# BP3862 Extracellular solute-binding protein in Bordetella pertussis

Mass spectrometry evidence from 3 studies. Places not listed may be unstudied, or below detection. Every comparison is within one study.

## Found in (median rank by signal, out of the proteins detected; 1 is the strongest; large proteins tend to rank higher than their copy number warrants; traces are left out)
• cultured cells | no. 1000 of 1900 (2 studies, 830 to 1200)

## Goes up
• hfq deletion vs wild type, both in iron-replete medium [Bordetella pertussis Tohama I cultured in Steiner-Scholte medium]: 2.3-fold (n=4)
• iron-depleted vs iron-replete medium, wild type [Bordetella pertussis Tohama I cultured in Steiner-Scholte medium]: 2.2-fold (n=4)
• JN1 rplN 5'-UTR mutant vs wild type [TCA-precipitated culture supernatant of Bordetella pertussis Tohama I grown in Stainer-Scholte medium]: 1.7-fold (n=3)

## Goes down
• hfq deletion vs wild type, both in iron-depleted medium [Bordetella pertussis Tohama I cultured in Steiner-Scholte medium]: 2.3-fold (n=4)
• iron-depleted vs iron-replete medium, hfq mutant [Bordetella pertussis Tohama I cultured in Steiner-Scholte medium]: 2.2-fold (n=4)